Title: Protein composition of mouse liver from wild-type and RagA GTP-locked mice, fed and fasted [1-352 of 5995]

Whole livers were taken from adult female mice that were either wild-type or carried a GTP-locked form of the small GTPase RagA, and were either fed freely or fasted. RagA relays amino-acid availability to the growth-regulating kinase complex mTORC1, so the locked form keeps mTORC1 signalling on even when nutrients are scarce. The samples were pooled here to describe what adult mouse liver contains overall.

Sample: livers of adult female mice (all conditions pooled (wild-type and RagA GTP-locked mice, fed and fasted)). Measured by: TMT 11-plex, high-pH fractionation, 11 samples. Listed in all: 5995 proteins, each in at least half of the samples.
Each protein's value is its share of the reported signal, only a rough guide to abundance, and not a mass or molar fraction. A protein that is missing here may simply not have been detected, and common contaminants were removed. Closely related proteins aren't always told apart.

rank	symbol	protein id	abundance (ppm)
1	Cps1	Q8C196	12000
2	Fabp1	P12710	4500
3	Hspd1	P63038	4400
4	Ass1	P16460	4200
5	Atp5f1b	P56480	4000
6	Aldh1l1	Q8R0Y6	3900
7	Acaa2	Q8BWT1	3600
8	Fasn	P19096	3600
9	Atp5f1a	Q03265	3400
10	Gapdh	P16858	3300
11	Aldh2	P47738	3200
12	Pc	Q05920	3000
13	Otc	P11725	3000
14	Glud1	P26443	2900
15	Bhmt	O35490	2900
16	Hmgcs2	P54869	2700
17	Eno1	P17182	2700
18	Dync1h1	Q9JHU4	2600
19	Gsta3	P30115	2500
20	Hspa8	P63017	2500
21	Cat	P24270	2400
22	Sardh	Q99LB7	2300
23	Pygl	Q9ET01	2300
24	Apob	E9Q414	2300
25	Gstm1	P10649	2200
26	Hadha	Q8BMS1	2200
27	Cltc	Q68FD5	2200
28	Eef1a1	P10126	2200
29	Hbb-b1/Hbb-b2	P02088	2200
30	Hsp90b1	P08113	2100
31	Dmgdh	Q9DBT9	2100
32	P4hb	P09103	2100
33	Ces1d	Q8VCT4	2100
34	Asl	Q91YI0	2100
35	Ehhadh	Q9DBM2	2100
36	C3	P01027	2100
37	Myh9	Q8VDD5	2100
38	Arg1	Q61176	2100
39	Ahcy	P50247	1900
40	Fbp1	Q9QXD6	1900
41	Hspa5	P20029	1900
42	Hspa9	P38647	1900
43	Krt8	P11679	1900
44	Uox	P25688	1900
45	Aldob	Q91Y97	1800
46	Rrbp1	Q99PL5	1800
47	Ca3	P16015	1800
48	Adh1	P00329	1800
49	Tkfc	Q8VC30	1800
50	Aass	Q99K67	1800
51	Akr1c6	P70694	1800
52	Aldh4a1	Q8CHT0	1800
53	Ephx2	P34914	1700
54	Rida	P52760	1700
55	Krt18	P05784	1700
56	Idh1	O88844	1700
57	Iqgap2	Q3UQ44	1700
58	Got2	P05202	1700
59	Eef2	P58252	1700
60	Hpd	P49429	1700
61	Acadvl	P50544	1700
62	Pdia3	P27773	1700
63	Ldha	P06151	1600
64	Mthfd1	Q922D8	1600
65	Acly	Q91V92	1600
66	Mttp	O08601	1600
67	Aco2	Q99KI0	1600
68	Vcp	Q01853	1600
69	Fah	P35505	1600
70	Pck1	Q9Z2V4	1600
71	Aldh6a1	Q9EQ20	1500
72	Tln1	P26039	1500
73	Tkt	P40142	1500
74	Fh	P97807	1500
75	Pgk1	P09411	1500
76	Rgn	Q64374	1500
77	Anxa6	P14824	1500
78	Pzp	Q61838	1400
79	Maob	Q8BW75	1400
80	Hba	P01942	1400
81	Acsm1	Q91VA0	1400
82	Dsp	E9Q557	1400
83	Sord	Q64442	1400
84	Flnb	Q80X90	1400
85	Hadh	Q61425	1400
86	Etfa	Q99LC5	1400
87	Lap3	Q9CPY7	1400
88	Uroc1	Q8VC12	1300
89	Calr	P14211	1300
90	Slc27a2	O35488	1300
91	Slc27a5	Q4LDG0	1300
92	Pdia4	P08003	1300
93	Pgm1	Q9D0F9	1300
94	Aco1	P28271	1300
95	Hdlbp	Q8VDJ3	1300
96	Actn4	P57780	1300
97	Snd1	Q78PY7	1300
98	Hadhb	Q99JY0	1300
99	Dpys	Q9EQF5	1200
100	H4c1	P62806	1200
101	Por	P37040	1200
102	Lrpprc	Q6PB66	1200
103	Acsl1	P41216	1200
104	Hsp90ab1	P11499	1200
105	Ak2	Q9WTP6	1200
106	Vcl	Q64727	1200
107	Mat1a	Q91X83	1200
108	Acat1	Q8QZT1	1200
109	Fn1	P11276	1200
110	Alb	P07724	1200
111	Aldh1a1	P24549	1200
112	Acadl	P51174	1100
113	Cct2	P80314	1100
114	Vdac1	Q60932	1100
115	Prdx6	O08709	1100
116	Spta1	P08032	1100
117	Hsd17b4	P51660	1100
118	Qdpr	Q8BVI4	1100
119	Akr1a1	Q9JII6	1100
120	Sdha	Q8K2B3	1100
121	Haao	Q78JT3	1100
122	Uba1	Q02053	1100
123	Atp1a1	Q8VDN2	1100
124	Prdx1	P35700	1100
125	Ftl1	P29391	1100
126	Acaca	Q5SWU9	1100
127	Calm3/Calm2/Calm1	P0DP28	1000
128	Ugt2b17	P17717	1000
129	Mmut	P16332	1000
130	Hyou1	Q9JKR6	1000
131	Suclg2	Q9Z2I8	1000
132	Me1	P06801	1000
133	Gstz1	Q9WVL0	1000
134	Tf	Q921I1	1000
135	Acsf2	Q8VCW8	990
136	Mgst1	Q91VS7	990
137	Canx	P35564	990
138	Dbi	P31786	980
139	Lonp1	Q8CGK3	970
140	Pah	P16331	970
141	Slc25a13	Q9QXX4	970
142	Lrp1	Q91ZX7	970
143	Ncl	P09405	960
144	Abcd3	P55096	960
145	Ogdh	Q60597	960
146	Aldh3a2	P47740	960
147	Cyb5r3	Q9DCN2	950
148	Eprs1	Q8CGC7	950
149	Cyp2e1	Q05421	950
150	Plin2	P43883	950
151	Uqcrc2	Q9DB77	940
152	Anxa5	P48036	940
153	Mdh1	P14152	940
154	Ces1f	Q91WU0	930
155	Gcdh	Q60759	930
156	Akr1d1	Q8VCX1	930
157	Gnmt	Q9QXF8	930
158	Acads	Q07417	920
159	Pcca	Q91ZA3	920
160	Ivd	Q9JHI5	910
161	Gpx1	P11352	910
162	Ppa1	Q9D819	900
163	Sec14l2	Q99J08	900
164	Fdps	Q920E5	900
165	Mia3	Q8BI84	890
166	Gpi	P06745	890
167	Hspa4	Q61316	890
168	Aldh8a1	Q8BH00	880
169	Tars1	Q9D0R2	880
170	Rpn1	Q91YQ5	880
171	Acsl5	Q8JZR0	880
172	Decr1	Q9CQ62	880
173	Gcn1	E9PVA8	880
174	Hgd	O09173	870
175	Crot	Q9DC50	870
176	Ech1	O35459	870
177	Sucla2	Q9Z2I9	860
178	Dpyd	Q8CHR6	860
179	Tpr	F6ZDS4	860
180	Mdh2	P08249	860
181	Hsd11b1	P50172	850
182	Hibadh	Q99L13	850
183	Cyp2a12	P56593	850
184	Hspg2	Q05793	840
185	Aars1	Q8BGQ7	840
186	Cct8	P42932	840
187	Papss2	O88428	830
188	Gbe1	Q9D6Y9	830
189	Cyp1a2	P00186	830
190	Khk	P97328	830
191	Atp5pb	Q9CQQ7	820
192	Aldh1b1	Q9CZS1	820
193	Hacl1	Q9QXE0	820
194	Uggt1	Q6P5E4	820
195	Rps3	P62908	820
196	Cpt1a	P97742	820
197	Cyp2d26	Q8CIM7	820
198	Gls2	Q571F8	820
199	Sult1d1	Q3UZZ6	820
200	Mccc1	Q99MR8	820
201	Ces2a	Q8QZR3	810
202	Psmc3	O88685	810
203	Shmt2	Q9CZN7	810
204	Idh2	P54071	810
205	Abcb11	Q9QY30	810
206	Aifm1	Q9Z0X1	810
207	Tufm	Q8BFR5	810
208	Aox3	G3X982	810
209	Aldh7a1	Q9DBF1	810
210	Pklr	P53657	800
211	Sult1a1	P52840	800
212	Fmo5	P97872	790
213	Copb1	Q9JIF7	790
214	Oat	P29758	790
215	Eif3a	P23116	780
216	Letm1	Q9Z2I0	780
217	Cyp3a13	Q64464	770
218	Copa	Q8CIE6	770
219	Rdx	P26043	770
220	Syncrip	Q7TMK9	770
221	Got1	P05201	770
222	Acadm	P45952	770
223	Hnrnpm	Q9D0E1	760
224	Ubr4	A2AN08	760
225	Stip1	Q60864	760
226	Eea1	Q8BL66	760
227	Etfdh	Q921G7	760
228	Numa1	E9Q7G0	760
229	Flna	Q8BTM8	760
230	Abat	P61922	760
231	Rpn2	Q9DBG6	750
232	Rtcb	Q99LF4	750
233	Pgam1	Q9DBJ1	750
234	Hsp90aa1	P07901	750
235	Psmd1	Q3TXS7	740
236	Prpf8	Q99PV0	740
237	Amdhd1	Q9DBA8	740
238	Ugdh	O70475	740
239	Bphl	Q8R164	730
240	Rpsa	P14206	730
241	Lta4h	P24527	730
242	Sptb	P15508	730
243	Uqcrfs1	Q9CR68	730
244	Hspe1	Q64433	720
245	Acad11	Q80XL6	720
246	Dld	O08749	720
247	Hal	P35492	720
248	Psmc1	P62192	720
249	Cpt2	P52825	720
250	Sf3b1	Q99NB9	720
251	Fmo1	P50285	720
252	Cbr1	P48758	710
253	Mvp	Q9EQK5	710
254	Atp5pd	Q9DCX2	710
255	Gstk1	Q9DCM2	710
256	Opa1	P58281	710
257	Cox4i1	P19783	710
258	Vps13c	Q8BX70	710
259	Ces1	Q8VCC2	700
260	Hibch	Q8QZS1	700
261	Nnt	Q61941	700
262	Gpd1	P13707	700
263	Phb2	O35129	700
264	Ftcd	Q91XD4	700
265	Hmgcl	P38060	700
266	Tgm2	P21981	690
267	Hnrnpu	Q8VEK3	690
268	Echs1	Q8BH95	690
269	Trap1	Q9CQN1	690
270	Fgb	Q8K0E8	690
271	Shmt1	P50431	690
272	Usp9x	P70398	690
273	Glul	P15105	690
274	Ndufs1	Q91VD9	690
275	Pccb	Q99MN9	680
276	Xdh	Q00519	680
277	Ywhae	P62259	680
278	Bdh1	Q80XN0	680
279	Pdia6	Q922R8	680
280	Rpl3	P27659	680
281	Serpinc1	P32261	680
282	Agxt2	Q3UEG6	680
283	Tst	P52196	680
284	Cct5	P80316	680
285	Acacb	E9Q4Z2	680
286	Usp5	P56399	670
287	Pgd	Q9DCD0	670
288	Cct3	P80318	670
289	Gpd2	Q64521	670
290	Abcc2	Q8VI47	670
291	Prdx5	P99029	670
292	Gstp1/Gstp2	P19157	670
293	Man2a1	P27046	670
294	Sod1	P08228	660
295	Ndufa9	Q9DC69	650
296	Ap1b1	O35643	650
297	Lmna	P48678	650
298	Nampt	Q99KQ4	650
299	Pls3	Q99K51	650
300	Eci1	P42125	640
301	Gldc	Q91W43	640
302	Acsm5	Q8BGA8	640
303	Acad10	Q8K370	640
304	Snrnp200	Q6P4T2	640
305	Erap1	Q9EQH2	640
306	Cth	Q8VCN5	640
307	Cand1	Q6ZQ38	640
308	Aldh9a1	Q9JLJ2	640
309	Psmd12	Q9D8W5	640
310	Ddb1	Q3U1J4	640
311	Apoa1	Q00623	640
312	Gdi2	Q61598	630
313	Copb2	O55029	630
314	Gclc	P97494	630
315	Comt	O88587	630
316	Sec14l4	Q8R0F9	630
317	Aldh5a1	Q8BWF0	620
318	Amacr	O09174	620
319	Etfb	Q9DCW4	620
320	Iars2	Q8BIJ6	620
321	Cs	Q9CZU6	620
322	Psmd3	P14685	610
323	Pfn1	P62962	610
324	Pabpc1	P29341	610
325	Cndp2	Q9D1A2	610
326	Myo18a	Q9JMH9	610
327	Atp5f1c	Q91VR2	610
328	Gulo	P58710	610
329	Selenbp1	P17563	610
330	Lars1	Q8BMJ2	610
331	Iqgap1	Q9JKF1	600
332	Pdia5	Q921X9	600
333	Tjp1	P39447	600
334	Ak3	Q9WTP7	600
335	Ecpas	Q6PDI5	600
336	Entpd5	Q9WUZ9	600
337	Ctnna1	P26231	600
338	Ephx1	Q9D379	600
339	Iars1	Q8BU30	590
340	Dpp3	Q99KK7	590
341	Atic	Q9CWJ9	590
342	Serpinb1a	Q9D154	590
343	Eif3b	Q8JZQ9	590
344	Chdh	Q8BJ64	590
345	Pdzk1	Q9JIL4	590
346	Cgn	P59242	590
347	Cyp4a10	O88833	590
348	Vps35	Q9EQH3	580
349	Cluh	Q5SW19	580
350	Tpi1	P17751	580
351	Rpl6	P47911	580
352	Ndufs2	Q91WD5	580

Carbamoyl-phosphate synthase 1 leads the list, and other urea-cycle enzymes (argininosuccinate synthase and lyase, ornithine transcarbamylase, arginase-1) rank near the top alongside fatty acid-binding protein 1 and enzymes of fatty acid oxidation and ketogenesis such as HMG-CoA synthase 2. Haemoglobin beta ranks among the top proteins, reflecting blood retained in the tissue.